**Gallus gallus UQCR10 Uncharacterized protein**

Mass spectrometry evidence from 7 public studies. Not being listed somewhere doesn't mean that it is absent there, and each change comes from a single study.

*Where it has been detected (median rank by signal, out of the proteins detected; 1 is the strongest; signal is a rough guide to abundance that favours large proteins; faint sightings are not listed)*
chondrogenic micromass culture  #760 of 5900 (1 study)
liver  #600 of 3300 (2 studies, 420 to 780)
brain  #1200 of 6300 (1 study)
DT40 cells  #1600 of 5100 (2 studies, 1100 to 2200)

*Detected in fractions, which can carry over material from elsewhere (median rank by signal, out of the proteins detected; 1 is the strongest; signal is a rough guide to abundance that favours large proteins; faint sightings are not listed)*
pectoralis major muscle, sarcoplasmic reticulum  #350 of 1700 (1 study)